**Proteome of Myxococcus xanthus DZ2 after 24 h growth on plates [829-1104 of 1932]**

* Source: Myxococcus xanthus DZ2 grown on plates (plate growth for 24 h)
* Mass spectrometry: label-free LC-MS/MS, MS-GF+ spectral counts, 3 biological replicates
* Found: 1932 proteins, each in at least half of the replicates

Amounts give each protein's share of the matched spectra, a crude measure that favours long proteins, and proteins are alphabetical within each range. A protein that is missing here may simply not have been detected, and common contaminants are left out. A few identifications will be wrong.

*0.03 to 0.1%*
bioB (Biotin synthase); panC (Pantothenate synthetase); rpsR (Small ribosomal subunit protein bS18); WP_011550434.1 (hypothetical protein); WP_011550805.1 (activator of HSP90 ATPase); WP_011551191.1 (single-stranded DNA-binding protein); WP_011551290.1 (hypothetical protein); WP_011551744.1 (acetyltransferase); WP_011552366.1 (fibro-slime domain-containing protein); WP_011553018.1 (two-component system response regulator); WP_011553174.1 (alanine racemase); WP_011553694.1 (hypothetical protein); WP_011554608.1 (dTDP-glucose 4,6-dehydratase); WP_011554622.1 (L-aspartate oxidase).
WP_011555049.1 (ribose-phosphate pyrophosphokinase); WP_011555572.1; WP_011555721.1 (hypothetical protein); WP_011556598.1 (hypothetical protein); WP_011556629.1 (acetyltransferase); WP_011557151.1 (alpha/beta hydrolase); WP_020478862.1 (hypothetical protein, partial).

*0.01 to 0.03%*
AAF81069.1 (mannose-1-phosphate-guanyltransferase-like protein); AAF87931.1 (putative serine protease DO-like precursor); AAV40995.1; atpF (ATP synthase subunit b); cysI (Sulfite reductase [NADPH] hemoprotein beta-component); encC (Encapsulin nanocompartment cargo protein EncC); fhs (Formate--tetrahydrofolate ligase); folD2 (Bifunctional protein FolD 2); glgE (Alpha-1,4-glucan:maltose-1-phosphate maltosyltransferase); lepA (Elongation factor 4); lipA (Lipoyl synthase); lpxA (Acyl-[acyl-carrier-protein]--UDP-N-acetylglucosamine O-acyltransferase); murA (UDP-N-acetylglucosamine 1-carboxyvinyltransferase); nusB (Transcription antitermination protein NusB); pheS (Phenylalanine--tRNA ligase alpha subunit); prmA (Ribosomal protein L11 methyltransferase); rpmI (Large ribosomal subunit protein bL35); spoVG (Putative septation protein SpoVG); WP_002634092.1 (transcriptional regulator).
WP_002634235.1 (iron-sulfur cluster scaffold-like protein); WP_011550205.1 (RNA degradosome polyphosphate kinase); WP_011550267.1 (hypothetical protein); WP_011550345.1 (sulfurtransferase); WP_011550401.1 (aminotransferase class V); WP_011550462.1 (adenosylmethionine--8-amino-7-oxononanoate aminotransferase BioA); WP_011550555.1 (hypothetical protein); WP_011550653.1 (HIT family protein); WP_011550662.1 (hypothetical protein); WP_011550743.1 (histidine kinase); WP_011550748.1 (carbonic anhydrase); WP_011550801.1 (hypothetical protein); WP_011550868.1 (hypothetical protein); WP_011550886.1 (uracil-DNA glycosylase); WP_011550902.1 (VWA domain-containing protein); WP_011550996.1 (hypothetical protein); WP_011551169.1 (UDP-glucose 6-dehydrogenase); WP_011551186.1 (PTS fructose transporter subunit IIA); WP_011551206.1 (NADH dehydrogenase subunit E).
WP_011551369.1 (deaminase reductase); WP_011551407.1 (phosphotransferase); WP_011551459.1 (hypothetical protein); WP_011551549.1 (threonine aldolase); WP_011551563.1 (biopolymer transporter ExbD); WP_011551621.1 (DNA-directed RNA polymerase sigma-70 factor); WP_011551638.1 (NAD-dependent epimerase); WP_011551641.1 (haloacid dehalogenase); WP_011551645.1 (glycogen debranching enzyme GlgX); WP_011551649.1 (hypothetical protein); WP_011551681.1 (aminotransferase V); WP_011551683.1 (serine acetyltransferase); WP_011551755.1 (epoxide hydrolase); WP_011551852.1 (cytochrome P450); WP_011551913.1 (DNA damage-inducible protein); WP_011552010.1 (peptidase S66); WP_011552011.1 (serine hydrolase); WP_011552060.1 (ArsR family transcriptional regulator); WP_011552108.1 (monothiol glutaredoxin, Grx4 family).
WP_011552120.1 (hypothetical protein); WP_011552124.1 (MaoC family dehydratase); WP_011552176.1 (peptidase M16); WP_011552266.1 (glucose dehydrogenase); WP_011552321.1 (hypothetical protein); WP_011552332.1 (thiol reductase thioredoxin); WP_011552354.1 (bifunctional aspartate kinase/homoserine dehydrogenase I); WP_011552391.1 (calcium-binding protein); WP_011552433.1 (pyridoxal-dependent decarboxylase); WP_011552534.1 (hypothetical protein); WP_011552537.1 (hypothetical protein); WP_011552554.1 (PEGA domain-containing protein); WP_011552584.1 (type II secretion system protein GspE); WP_011552592.1 (cyclic nucleotide-binding protein); WP_011552608.1 (gliding motility protein); WP_011552638.1 (NUDIX hydrolase); WP_011552642.1 (alpha-ribazole-5-phosphate phosphatase); WP_011552659.1 (heme biosynthesis protein HemY); WP_011552662.1 (glycerophosphoryl diester phosphodiesterase).
WP_011552672.1 (hypothetical protein); WP_011552685.1 (acetyltransferase); WP_011552711.1 (YggS family pyridoxal phosphate enzyme); WP_011552731.1 (multifunctional 2',3'-cyclic-nucleotide 2'-phosphodiesterase/5'-nucleotidase/3'-nucleotidase); WP_011552742.1 (hypothetical protein); WP_011552762.1 (GTP-binding protein); WP_011552826.1 (molybdenum cofactor biosynthesis protein); WP_011552921.1 (hypothetical protein); WP_011552946.1 (hypothetical protein); WP_011553042.1; WP_011553050.1 (glycoside hydrolase); WP_011553051.1 (peptidase S1); WP_011553074.1 (hypothetical protein); WP_011553075.1 (hypothetical protein); WP_011553167.1 (DNA-binding response regulator); WP_011553171.1 (2-dehydropantoate 2-reductase); WP_011553264.1 (3-deoxy-7-phosphoheptulonate synthase); WP_011553333.1 (glycerol-3-phosphate O-acyltransferase); WP_011553380.1 (L-seryl-tRNA(Sec) selenium transferase).
WP_011553384.1 (hypothetical protein); WP_011553401.1 (hypothetical protein); WP_011553418.1 (pantetheine-phosphate adenylyltransferase); WP_011553428.1 (peptide deformylase); WP_011553470.1 (molybdopterin-binding protein); WP_011553506.1 (2-alkenal reductase); WP_011553533.1 (cupin); WP_011553544.1 (pyruvate kinase); WP_011553584.1 (sigma-54-dependent Fis family transcriptional regulator); WP_011553658.1 (glutamate-1-semialdehyde aminotransferase); WP_011553698.1 (hypothetical protein); WP_011553716.1 (hypothetical protein); WP_011553718.1 (hypothetical protein); WP_011553770.1 (3-hydroxybutyryl-CoA dehydratase); WP_011553781.1 (dehydrogenase); WP_011553815.1 (chromosome partitioning protein); WP_011553858.1 (threonylcarbamoyl-AMP synthase); WP_011553861.1 (hypothetical protein); WP_011553927.1 (glutamate synthase).
WP_011554013.1 (aldo/keto reductase); WP_011554046.1 (histidinol-phosphate transaminase); WP_011554071.1 (adenylyl-sulfate kinase); WP_011554153.1 (hypothetical protein); WP_011554158.1 (hypothetical protein); WP_011554234.1 (glycine oxidase ThiO); WP_011554235.1 (two-component system response regulator); WP_011554293.1 (thioesterase); WP_011554294.1 (hypothetical protein); WP_011554333.1 (nucleotide exchange factor GrpE); WP_011554350.1 (hypothetical protein); WP_011554363.1 (hypothetical protein); WP_011554387.1 (hypothetical protein); WP_011554561.1 (acetyltransferase); WP_011554562.1 (pilus assembly protein PilZ); WP_011554572.1 (hypothetical protein); WP_011554581.1 (ABC-F family ATPase); WP_011554620.1 (hypothetical protein); WP_011554626.1 (orotate phosphoribosyltransferase).
WP_011554630.1 (lysophospholipase); WP_011554636.1 (farnesyl-diphosphate synthase); WP_011554644.1 (Flp pilus assembly protein CpaB); WP_011554682.1 (protein-export membrane protein SecD); WP_011554735.1 (oxidoreductase); WP_011554754.1 (ribose 5-phosphate isomerase B); WP_011554756.1 (acyl carrier protein); WP_011554761.1 (hypothetical protein); WP_011554838.1 (signal recognition particle protein); WP_011554846.1 (gliding motility protein); WP_011554877.1 (glutaredoxin 3); WP_011554893.1 (ABC transporter substrate-binding protein); WP_011554999.1 (ligand-gated channel protein); WP_011555011.1 (peptidase M16); WP_011555015.1 (hypothetical protein); WP_011555018.1 (cell envelope biogenesis protein OmpA); WP_011555031.1 (hypothetical protein); WP_011555062.1 (RNA polymerase subunit sigma); WP_011555080.1 (peptidase M20).
WP_011555092.1 (amidohydrolase); WP_011555135.1 (membrane protein); WP_011555144.1 (HEXXH motif domain-containing protein); WP_011555145.1 (hypothetical protein); WP_011555161.1 (hypothetical protein); WP_011555182.1 (peptidase); WP_011555288.1 (molecular chaperone DnaK); WP_011555291.1 (phytase); WP_011555293.1 (GDP-4-dehydro-6-deoxy-D-mannose reductase); WP_011555330.1 (hybrid sensor histidine kinase/response regulator); WP_011555443.1 (hypothetical protein); WP_011555470.1 (hypothetical protein); WP_011555505.1 (zinc chelation protein SecC); WP_011555525.1 (hypothetical protein); WP_011555531.1 (inorganic pyrophosphatase); WP_011555576.1 (transcriptional regulator); WP_011555577.1 (hypothetical protein); WP_011555633.1; WP_011555678.1 (collagen-binding protein).
WP_011555688.1 (hypothetical protein); WP_011555710.1 (phosphatase); WP_011555740.1 (riboflavin biosynthesis protein RibF); WP_011555765.1 (transcriptional regulator); WP_011555904.1 (transglutaminase); WP_011555921.1; WP_011555932.1 (O-methyltransferase); WP_011555966.1 (1-acyl-sn-glycerol-3-phosphate acyltransferase); WP_011555982.1 (two-component system response regulator); WP_011555983.1 (enoyl-[acyl-carrier-protein] reductase); WP_011556012.1 (indole-3-glycerol-phosphate synthase); WP_011556056.1 (NADPH:quinone oxidoreductase); WP_011556065.1 (hypothetical protein); WP_011556088.1 (oxidoreductase); WP_011556273.1 (cupin); WP_011556304.1 (amidase); WP_011556305.1 (6-phosphofructokinase); WP_011556317.1 (S-methyl-5-thioribose-1-phosphate isomerase); WP_011556318.1 (5'-methylthioadenosine phosphorylase).
WP_011556428.1 (glucokinase); WP_011556432.1 (mannose-1-phosphate guanylyltransferase); WP_011556441.1 (dehydrogenase); WP_011556547.1 (glycoside hydrolase family 3); WP_011556553.1 (two-component system response regulator); WP_011556623.1 (hypothetical protein); WP_011556645.1 (hypothetical protein); WP_011556669.1 (hypothetical protein); WP_011556680.1 (hypothetical protein); WP_011556687.1 (coproporphyrinogen III oxidase); WP_011556738.1 (hypothetical protein); WP_011556807.1 (hypothetical protein); WP_011556813.1 (transcriptional regulator); WP_011556849.1 (hypothetical protein); WP_011556906.1 (aldehyde dehydrogenase); WP_011556932.1 (hypothetical protein); WP_011556959.1 (membrane protein); WP_011556979.1 (peptide-methionine (S)-S-oxide reductase); WP_011557070.1 (oligoribonuclease).
WP_011557139.1 (Xaa-Pro aminopeptidase); WP_011557267.1 (hypothetical protein); WP_011557293.1 ((2Fe-2S)-binding protein); WP_011557302.1 (hypothetical protein); WP_011557318.1 (hypothetical protein); WP_013938428.1 (hypothetical protein); WP_020477610.1 (diguanylate cyclase); WP_020477629.1 (protease TldD); WP_020477815.1 (hypothetical protein); WP_020477851.1 (peptidoglycan-binding protein LysM); WP_020477882.1 (hypothetical protein); WP_020477888.1 (methyltransferase type 11); WP_020478080.1 (thioesterase); WP_020478157.1 (acyl-CoA synthetase); WP_020478204.1 (nucleotide exchange factor GrpE); WP_020478212.1 (signal protein PDZ); WP_020478256.1 (hypothetical protein); WP_020478257.1 (asparaginase); WP_020478259.1 (ethanolamine utilization protein EutJ).
WP_020478394.1 (hypothetical protein, partial); WP_020478441.1 (pilus biogenesis operon protein); WP_020478505.1 (peptidylprolyl isomerase); WP_020478597.1 (hypothetical protein); WP_020478605.1 (epimerase); WP_020478631.1 (hypothetical protein); WP_020478771.1 (hypothetical protein); WP_020478772.1 (hypothetical protein); WP_020478955.1 (hypothetical protein); WP_020478992.1 (hypothetical protein); WP_020479187.1 (hypothetical protein); WP_020480807.1 (PBS lyase); WP_026113876.1 (hypothetical protein); WP_026113885.1 (amidophosphoribosyltransferase); WP_026113987.1 (glucose-1-phosphate thymidylyltransferase); WP_026114035.1 (phenylalanine 4-monooxygenase); WP_026114053.1 (short-chain dehydrogenase); WP_026114071.1 (peptidylprolyl isomerase); WP_026114167.1 (hypothetical protein).
WP_026114248.1 (hypothetical protein); WP_026114267.1 (tryptophan 2,3-dioxygenase); WP_026114304.1 (peptidase M19); WP_043611531.1 (metallophosphatase); WP_043611561.1 (pilus assembly protein PilZ); WP_043611920.1 (hypothetical protein); WP_043612620.1 (hypothetical protein); WP_043612629.1 (methionine aminopeptidase).